Title: Myrf (Myelin regulatory factor), Mus musculus

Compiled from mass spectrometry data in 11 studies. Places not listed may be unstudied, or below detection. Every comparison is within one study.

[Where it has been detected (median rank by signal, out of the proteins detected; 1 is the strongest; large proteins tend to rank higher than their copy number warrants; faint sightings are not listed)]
- pancreatic cancer cells	#2300 of 7100 (1 study)
- stomach	#2900 of 7700 (1 study)
- AML12 cells	#2500 of 4100 (3 studies, 1400 to 2800)
- Hepa 1-6 cells	#3700 of 7800 (1 study)
- MEF cells	#3400 of 5100 (1 study)

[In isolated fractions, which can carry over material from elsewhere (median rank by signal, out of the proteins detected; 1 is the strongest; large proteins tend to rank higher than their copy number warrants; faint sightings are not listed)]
- pancreatic cancer cells, cell surface	#79 of 590 (1 study)
- iKras PDAC cells, RNA-bound proteins (OOPS interface)	#320 of 2200 (1 study)

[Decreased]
- conditioned medium of cultured pancreatic cancer cells derived from KPCP mouse tumors; BB94 vs DMSO: 2.4-fold (n=3)

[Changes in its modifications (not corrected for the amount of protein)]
- S294 phosphorylation (Q3UR85): mouse NMuMG mammary epithelial cells stably expressing the indicated construct; full-length Fgfr2 overexpression vs GFP: 2-fold lower (n=4)
- S294 phosphorylation (Q3UR85): mouse NMuMG mammary epithelial cells stably expressing the indicated construct; Fgfr2 lacking exon 18 overexpression vs GFP: quantified only in GFP control (n=4)